# TG 14:1_34:0

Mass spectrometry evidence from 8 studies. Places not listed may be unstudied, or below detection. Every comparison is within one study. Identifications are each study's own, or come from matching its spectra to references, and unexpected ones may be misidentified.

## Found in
blood plasma (Homo sapiens) | 3 studies
blood serum (Homo sapiens) | 1 study
MCF-7 cells (Homo sapiens) | 1 study
T-47D cells (Homo sapiens) | 1 study
A549 cells (Homo sapiens) | 1 study
bone marrow-derived macrophages (Mus musculus) | 1 study
white adipose tissue (Myotis lucifugus) | 1 study

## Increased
bone marrow-derived macrophages differentiated in culture from C57BL/6J mice; TLR2 ligand (24 h) vs untreated: 1.7x (n=4)
bone marrow-derived macrophages differentiated in culture from C57BL/6J mice; TLR3 ligand (24 h) vs untreated: 1.8x (n=4)
bone marrow-derived macrophages differentiated in culture from C57BL/6J mice; TLR7 ligand (24 h) vs untreated: 1.7x (n=4)
bone marrow-derived macrophages differentiated in culture from C57BL/6J mice; TLR9 ligand (24 h) vs untreated: 2x (n=4)
human MCF-7 breast cancer cells; giredestrant (1 nM, 7 days) vs DMSO: 1.8x (n=4)
human MCF-7 breast cancer cells; giredestrant plus palbociclib (7 days) vs DMSO: 3x (n=4)

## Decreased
human T-47D breast cancer cells; giredestrant (1 nM, 7 days) vs DMSO: 1.5x (n=4)
human T-47D breast cancer cells; giredestrant plus palbociclib (7 days) vs DMSO: 2x (n=4)